**Voltage dependent anion channel 2 (VDAC2) in Canis lupus**

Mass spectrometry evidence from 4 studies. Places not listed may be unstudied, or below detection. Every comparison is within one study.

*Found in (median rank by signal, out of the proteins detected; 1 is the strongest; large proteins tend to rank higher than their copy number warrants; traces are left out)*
* endothelial colony-forming cells: #100 of 7200 (1 study)
* MDCK cells (Canis lupus familiaris with Influenza A virus): #120 of 1300 (1 study)
* SI-6 cells (Canis lupus familiaris with Influenza A virus): #130 of 1300 (1 study)

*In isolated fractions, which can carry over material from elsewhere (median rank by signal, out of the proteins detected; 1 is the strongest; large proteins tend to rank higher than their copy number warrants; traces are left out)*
* distal colon, mucus: #72 of 3600 (1 study)
* cecum, mucus: #71 of 2700 (1 study)
* proximal colon, mucus: #120 of 3200 (1 study)
* ileum, mucus: #160 of 3100 (1 study)
* jejunum, mucus: #180 of 3500 (1 study)
* duodenum, mucus: #180 of 3300 (1 study)

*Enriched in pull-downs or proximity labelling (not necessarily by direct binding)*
* anti-GFP pull-downs from MDCK-C7 cells expressing tagged human claudins or GFP | claudin 1 pull-down vs GFP alone | 2x (n=4)
* anti-GFP pull-downs from MDCK-C7 cells expressing tagged human claudins or GFP | claudin 11 pull-down vs GFP alone | 2.2x (n=4)
* anti-GFP pull-downs from MDCK-C7 cells expressing tagged human claudins or GFP | claudin 12 pull-down vs GFP alone | 3.4x (n=4)
* anti-GFP pull-downs from MDCK-C7 cells expressing tagged human claudins or GFP | claudin 14 pull-down vs GFP alone | 3x (n=4); this study has 7 more such comparisons